== Peptidase M48 domain-containing protein (PP_0759), Pseudomonas putida [Q88PT9] ==

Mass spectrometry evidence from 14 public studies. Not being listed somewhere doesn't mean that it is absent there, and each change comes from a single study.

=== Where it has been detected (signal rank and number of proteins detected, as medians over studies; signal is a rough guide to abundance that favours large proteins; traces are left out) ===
- cultured cells [#640 of 2000 (14 studies, middle half 600 to 820)]

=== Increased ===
- CRISPRi of PP_0812, PP_0815 vs control strain [Pseudomonas putida KT2440 isoprenol-producing CRISPRi strains]: 1.5-fold (n=3)
- CRISPRi PP_0812+PP_0813+PP_4189 vs control strain [Pseudomonas putida KT2440 CRISPRi strains engineered for isoprenol production]: 1.6-fold (n=3)
- CRISPRi PP_0812+PP_0813 vs control strain [Pseudomonas putida KT2440 CRISPRi strains engineered for isoprenol production]: 1.5-fold (n=3)